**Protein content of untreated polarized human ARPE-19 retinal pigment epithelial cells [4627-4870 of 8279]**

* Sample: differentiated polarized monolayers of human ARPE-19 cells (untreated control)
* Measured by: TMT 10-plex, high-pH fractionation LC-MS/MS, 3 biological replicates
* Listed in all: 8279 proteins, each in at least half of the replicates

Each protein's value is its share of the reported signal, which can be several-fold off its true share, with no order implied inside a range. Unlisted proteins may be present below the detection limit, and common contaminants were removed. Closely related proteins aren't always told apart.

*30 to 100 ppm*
Gene	Protein id	Name
ACAD8	Q9UKU7	Isobutyryl-CoA dehydrogenase, mitochondrial
BAZ2A	Q9UIF9	Bromodomain adjacent to zinc finger domain protein 2A
C12orf75	F8VQD4	Overexpressed in colon carcinoma 1 protein
CARS2	Q9HA77	Probable cysteine--tRNA ligase, mitochondrial
CCNT2	O60583	Cyclin-T2
CD58	P19256	Lymphocyte function-associated antigen 3
CEP55	Q53EZ4	Centrosomal protein of 55 kDa
CHD6	Q8TD26	Chromodomain-helicase-DNA-binding protein 6
CHDH	Q8NE62	Choline dehydrogenase, mitochondrial
COQ8B	Q96D53	Atypical kinase COQ8B, mitochondrial
DCP1B	Q8IZD4	mRNA-decapping enzyme 1B
DHRS7B	Q6IAN0	Dehydrogenase/reductase SDR family member 7B
DIXDC1	Q155Q3	Dixin
DTNBP1	Q96EV8	Dysbindin
ENOSF1	Q7L5Y1	Mitochondrial enolase superfamily member 1
FBXL18	Q96ME1	F-box/LRR-repeat protein 18
FDX1	P10109	Adrenodoxin, mitochondrial
FRMD8	Q9BZ67	FERM domain-containing protein 8
GLMN	Q92990	Glomulin
GMEB1	Q9Y692	Glucocorticoid modulatory element-binding protein 1
GPX4	K7EJ20	Glutathione peroxidase
HSD17B7	P56937	3-keto-steroid reductase/17-beta-hydroxysteroid dehydrogenase 7
INPP4B	O15327	Inositol polyphosphate 4-phosphatase type II
KIAA1191	Q96A73	Putative monooxygenase p33MONOX
MAB21L1	Q13394	Putative nucleotidyltransferase MAB21L1
MIEN1	Q9BRT3	Migration and invasion enhancer 1
MRPL41	Q8IXM3	Large ribosomal subunit protein mL41
MTM1	Q13496	Myotubularin
NDUFA5	Q16718	NADH dehydrogenase [ubiquinone] 1 alpha subcomplex subunit 5
NDUFAF7	Q7L592	Protein arginine methyltransferase NDUFAF7, mitochondrial
NMI	Q13287	N-myc-interactor
OSMR	Q99650	Oncostatin-M-specific receptor subunit beta
PANX1	Q96RD7	Pannexin-1
PEX11B	O96011	Peroxisomal membrane protein 11B
PEX3	P56589	Peroxisomal biogenesis factor 3
POLR3E	Q9NVU0	DNA-directed RNA polymerase III subunit RPC5
PSMG2	Q969U7	Proteasome assembly chaperone 2
QTRT1	Q9BXR0	Queuine tRNA-ribosyltransferase catalytic subunit 1
RBBP9	O75884	Serine hydrolase RBBP9
RETREG3	Q86VR2	Reticulophagy regulator 3
RIOX2	Q8IUF8	Ribosomal oxygenase 2
SAP30	O75446	Histone deacetylase complex subunit SAP30
SP1	P08047	Transcription factor Sp1
STAT5B	P51692	Signal transducer and activator of transcription 5B
TJAP1	Q5JTD0	Tight junction-associated protein 1
TPRKB	Q9Y3C4	EKC/KEOPS complex subunit TPRKB
TSTD1	Q8NFU3	Thiosulfate:glutathione sulfurtransferase
UBAC2	Q8NBM4	Ubiquitin-associated domain-containing protein 2
UBE2Q1	Q7Z7E8	Ubiquitin-conjugating enzyme E2 Q1
UNC119B	A6NIH7	Protein unc-119 homolog B
UXT	Q9UBK9	Protein UXT
VAMP5	O95183	Vesicle-associated membrane protein 5
WDR74	Q6RFH5	WD repeat-containing protein 74

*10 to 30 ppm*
Symbol	Accession	Protein name
AKT1S1	Q96B36	Proline-rich AKT1 substrate 1
AKT3	Q9Y243	RAC-gamma serine/threonine-protein kinase
ALG11	Q2TAA5	GDP-Man:Man(3)GlcNAc(2)-PP-Dol alpha-1,2-mannosyltransferase
ANAPC4	Q9UJX5	Anaphase-promoting complex subunit 4
AP5Z1	O43299	AP-5 complex subunit zeta-1
APOO	Q9BUR5	MICOS complex subunit MIC26
ARFRP1	Q13795	ADP-ribosylation factor-related protein 1
ARHGEF37	A1IGU5	Rho guanine nucleotide exchange factor 37
ARPIN	Q7Z6K5	Arpin
ATP11B	Q9Y2G3	Phospholipid-transporting ATPase IF
ATP5F1E	P56381	ATP synthase F(1) complex subunit epsilon, mitochondrial
B4GALT1	P15291	Beta-1,4-galactosyltransferase 1
B4GAT1	O43505	Beta-1,4-glucuronyltransferase 1
BLOC1S1	P78537	Biogenesis of lysosome-related organelles complex 1 subunit 1
BNC2	Q6ZN30	Zinc finger protein basonuclin-2
BNIP3	Q12983	BCL2/adenovirus E1B 19 kDa protein-interacting protein 3
BRAT1	Q6PJG6	Integrator complex assembly factor BRAT1
BRPF1	P55201	Peregrin
BSDC1	Q9NW68	BSD domain-containing protein 1
BTBD2	Q9BX70	BTB/POZ domain-containing protein 2
CASP4	P49662	Caspase-4
CBS	P35520	Cystathionine beta-synthase
CDH4	P55283	Cadherin-4
CDK19	Q9BWU1	Cyclin-dependent kinase 19
CDK4	P11802	Cyclin-dependent kinase 4
CDK9	P50750	Cyclin-dependent kinase 9
CDKN1B	P46527	Cyclin-dependent kinase inhibitor 1B
CEP290	J3KNF5	Centrosomal protein of 290 kDa
CEP89	Q96ST8	Centrosomal protein of 89 kDa
CFAP298	P57076	Cilia- and flagella-associated protein 298
CHCHD2	Q9Y6H1	Coiled-coil-helix-coiled-coil-helix domain-containing protein 2
CHMP7	Q8WUX9	Charged multivesicular body protein 7
CHST3	Q7LGC8	Carbohydrate sulfotransferase 3
CLASRP	Q8N2M8	CLK4-associating serine/arginine rich protein
COMMD6	Q7Z4G1	COMM domain-containing protein 6
COX17	Q14061	Cytochrome c oxidase copper chaperone
COX7A2L	O14548	Cytochrome c oxidase subunit 7A2-like, mitochondrial
COX7B	P24311	Cytochrome c oxidase subunit 7B, mitochondrial
CPEB4	Q17RY0	Cytoplasmic polyadenylation element-binding protein 4
CPNE2	Q96FN4	Copine-2
CPVL	Q9H3G5	Probable serine carboxypeptidase CPVL
CRB2	Q5IJ48	Protein crumbs homolog 2
CROT	Q9UKG9	Peroxisomal carnitine O-octanoyltransferase
CTDSPL2	Q05D32	CTD small phosphatase-like protein 2
DAB2IP	Q5VWQ8	Disabled homolog 2-interacting protein
DCTN6	O00399	Dynactin subunit 6
DPAGT1	Q9H3H5	UDP-N-acetylglucosamine--dolichyl-phosphate N-acetylglucosaminephosphotransferase
E2F4	Q16254	Transcription factor E2F4
EMSY	Q7Z589	BRCA2-interacting transcriptional repressor EMSY
EPHA5	B7ZKJ3	EPH receptor A5
ERCC1	P07992	DNA excision repair protein ERCC-1
FADS1	O60427	Acyl-CoA (8-3)-desaturase
FBXO7	Q9Y3I1	F-box only protein 7
FBXW11	Q9UKB1	F-box/WD repeat-containing protein 11
FERRY3	Q9NQ89	Ferry endosomal RAB5 effector complex subunit 3
FLAD1	Q8NFF5	FAD synthase
FOSL1	P15407	Fos-related antigen 1
GABARAPL2	P60520	Gamma-aminobutyric acid receptor-associated protein-like 2
GABPB1	Q06547	GA-binding protein subunit beta-1
GATB	O75879	Glutamyl-tRNA(Gln) amidotransferase subunit B, mitochondrial
GNPNAT1	Q96EK6	Glucosamine 6-phosphate N-acetyltransferase
GPS2	I3L3Y9	G protein pathway suppressor 2
HINT3	Q9NQE9	Adenosine 5'-monophosphoramidase HINT3
HLA-C	P10321	HLA class I histocompatibility antigen, C alpha chain
HOOK2	Q96ED9	Protein Hook homolog 2
HPS3	Q969F9	BLOC-2 complex member HPS3
HYPK	Q9NX55	Huntingtin-interacting protein K
IER3IP1	Q9Y5U9	Immediate early response 3-interacting protein 1
IGSF8	Q969P0	Immunoglobulin superfamily member 8
IL18	Q14116	Interleukin-18
IMPDH1	P20839	Inosine-5'-monophosphate dehydrogenase 1
IRAK1	P51617	Interleukin-1 receptor-associated kinase 1
JMJD6	Q6NYC1	Bifunctional arginine demethylase and lysyl-hydroxylase JMJD6
KDM5C	P41229	Lysine-specific demethylase 5C
KIF5C	O60282	Kinesin heavy chain isoform 5C
KLHDC4	Q8TBB5	Kelch domain-containing protein 4
LIPA	P38571	Lysosomal acid lipase/cholesteryl ester hydrolase
LSM14B	Q9BX40	Protein LSM14 homolog B
MAGI2	Q86UL8	Membrane-associated guanylate kinase, WW and PDZ domain-containing protein 2
MAPK7	Q13164	Mitogen-activated protein kinase 7
MBD3	O95983	Methyl-CpG-binding domain protein 3
MCAM	P43121	Cell surface glycoprotein MUC18
MCUR1	Q96AQ8	Mitochondrial calcium uniporter regulator 1
MECR	Q9BV79	Enoyl-[acyl-carrier-protein] reductase, mitochondrial
MEN1	O00255	Menin
MRPL14	Q6P1L8	Large ribosomal subunit protein uL14m
MRPL57	Q9BQC6	Large ribosomal subunit protein mL63
MRPS12	O15235	Small ribosomal subunit protein uS12m
MRPS24	Q96EL2	Small ribosomal subunit protein uS3m
MYADM	Q96S97	Myeloid-associated differentiation marker
NACC2	Q96BF6	Nucleus accumbens-associated protein 2
NADSYN1	Q6IA69	Glutamine-dependent NAD(+) synthetase
NDUFB1	O75438	NADH dehydrogenase [ubiquinone] 1 beta subcomplex subunit 1
NDUFB6	O95139	NADH dehydrogenase [ubiquinone] 1 beta subcomplex subunit 6
NFIA	Q12857	Nuclear factor 1 A-type
NNMT	P40261	Nicotinamide N-methyltransferase
NOM1	Q5C9Z4	Nucleolar MIF4G domain-containing protein 1
NOP53	Q9NZM5	Ribosome biogenesis protein NOP53
NRP1	O14786	Neuropilin-1
NSMCE1	Q8WV22	Non-structural maintenance of chromosomes element 1 homolog
NUDCD2	Q8WVJ2	NudC domain-containing protein 2
OMA1	Q96E52	Metalloendopeptidase OMA1, mitochondrial
PAAF1	F5H0C4	Proteasomal ATPase-associated factor 1
PARP12	Q9H0J9	Protein mono-ADP-ribosyltransferase PARP12
PCBD1	P61457	Pterin-4-alpha-carbinolamine dehydratase
PDGFC	Q9NRA1	Platelet-derived growth factor C
PDRG1	Q9NUG6	p53 and DNA damage-regulated protein 1
PEF1	Q9UBV8	Peflin
PHACTR2	O75167	Phosphatase and actin regulator 2
PHKG2	J3KNN3	Phosphorylase b kinase gamma catalytic chain, liver/testis isoform
PI4KB	Q9UBF8	Phosphatidylinositol 4-kinase beta
PIP4K2A	P48426	Phosphatidylinositol 5-phosphate 4-kinase type-2 alpha
PIP4P2	Q8N4L2	Type 2 phosphatidylinositol 4,5-bisphosphate 4-phosphatase
POLR3D	P05423	DNA-directed RNA polymerase III subunit RPC4
POMGNT1	Q8WZA1	Protein O-linked-mannose beta-1,2-N-acetylglucosaminyltransferase 1
POMT1	Q9Y6A1	Protein O-mannosyl-transferase 1
POU2F1	P14859	POU domain, class 2, transcription factor 1
PPIC	P45877	Peptidyl-prolyl cis-trans isomerase C
PPP3CB	P16298	Serine/threonine-protein phosphatase 2B catalytic subunit beta isoform
PPP6R2	O75170	Serine/threonine-protein phosphatase 6 regulatory subunit 2
PRKAA2	P54646	5'-AMP-activated protein kinase catalytic subunit alpha-2
PRKAR2B	P31323	cAMP-dependent protein kinase type II-beta regulatory subunit
RAB2B	Q8WUD1	Ras-related protein Rab-2B
RAB30	Q15771	Ras-related protein Rab-30
RALGAPA2	Q2PPJ7	Ral GTPase-activating protein subunit alpha-2
RANBP9	Q96S59	Ran-binding protein 9
RBL2	Q08999	Retinoblastoma-like protein 2
RECQL5	O94762	ATP-dependent DNA helicase Q5
RGPD8	O14715	RANBP2-like and GRIP domain-containing protein 8
RIGI	O95786	Antiviral innate immune response receptor RIG-I
RPE	Q96AT9	Ribulose-phosphate 3-epimerase
RPF1	Q9H9Y2	Ribosome production factor 1
RPL26L1	Q9UNX3	Ribosomal protein uL24-like
RPS27	P42677	Small ribosomal subunit protein eS27
RYBP	Q8N488	RING1 and YY1-binding protein
SCARB1	Q8WTV0	Scavenger receptor class B member 1
SERAC1	Q96JX3	Protein SERAC1
SH3PXD2B	A1X283	SH3 and PX domain-containing protein 2B
SHROOM2	Q13796	Protein Shroom2
SIGMAR1	Q99720	Sigma non-opioid intracellular receptor 1
SIN3B	O75182	Paired amphipathic helix protein Sin3b
SLC30A5	Q8TAD4	Proton-coupled zinc antiporter SLC30A5
SLC35A4	L0R6Q1	SLC35A4 upstream open reading frame protein
SLC5A3	P53794	Sodium/myo-inositol cotransporter
SPINT2	O43291	Kunitz-type protease inhibitor 2
SPRYD4	Q8WW59	SPRY domain-containing protein 4
ST7	Q9NRC1	Suppressor of tumorigenicity 7 protein
STX6	O43752	Syntaxin-6
SUSD5	O60279	Sushi domain-containing protein 5
SYF2	O95926	Pre-mRNA-splicing factor SYF2
SYNGR2	O43760	Synaptogyrin-2
TAMM41	Q96BW9	Phosphatidate cytidylyltransferase, mitochondrial
TAP2	A0A087WYD6	Antigen peptide transporter 2
TBC1D20	Q96BZ9	TBC1 domain family member 20
TBC1D4	O60343	TBC1 domain family member 4
TBCC	Q15814	Tubulin-specific chaperone C
TDRD3	Q9H7E2	Tudor domain-containing protein 3
TIMM23	O14925	Mitochondrial import inner membrane translocase subunit Tim23
TMCC1	O94876	Transmembrane and coiled-coil domains protein 1
TMED3	Q9Y3Q3	Transmembrane emp24 domain-containing protein 3
TMEM120A	A0A087X266	Transmembrane protein 120A
TMEM263	Q8WUH6	Transmembrane protein 263
TMEM33	P57088	Transmembrane protein 33
TRIM16	O95361	Tripartite motif-containing protein 16
TRIM2	Q9C040	Tripartite motif-containing protein 2
TRMT2A	F2Z2W7	tRNA (uracil-5-)-methyltransferase homolog A
TRNAU1AP	Q9NX07	tRNA selenocysteine 1-associated protein 1
TSPYL1	Q9H0U9	Testis-specific Y-encoded-like protein 1
TTC13	Q8NBP0	Tetratricopeptide repeat protein 13
TTC4	O95801	Tetratricopeptide repeat protein 4
TWSG1	Q9GZX9	Twisted gastrulation protein homolog 1
UBE3B	Q7Z3V4	Ubiquitin-protein ligase E3B
UCKL1	Q9NWZ5	Uridine-cytidine kinase-like 1
UEVLD	Q8IX04	Ubiquitin-conjugating enzyme E2 variant 3
UFC1	Q9Y3C8	Ubiquitin-fold modifier-conjugating enzyme 1
USP13	Q92995	Ubiquitin carboxyl-terminal hydrolase 13
USP33	Q8TEY7	Ubiquitin carboxyl-terminal hydrolase 33
VMA12	Q8N511	Vacuolar ATPase assembly protein VMA12
VPS37A	Q8NEZ2	Vacuolar protein sorting-associated protein 37A
VPS39	Q96JC1	Vam6/Vps39-like protein
WDR19	Q8NEZ3	WD repeat-containing protein 19
WDR77	Q9BQA1	Methylosome protein WDR77
YEATS2	Q9ULM3	YEATS domain-containing protein 2
YIF1B	Q5BJH7	Protein YIF1B
ZC3HAV1L	Q96H79	Zinc finger CCCH-type antiviral protein 1-like
ZFYVE21	Q9BQ24	Zinc finger FYVE domain-containing protein 21
ZNF579	Q8NAF0	Zinc finger protein 579
ZNF608	Q9ULD9	Zinc finger protein 608
ZNF706	Q9Y5V0	Zinc finger protein 706
ZNF787	Q6DD87	Zinc finger protein 787
ZPR1	O75312	Zinc finger protein ZPR1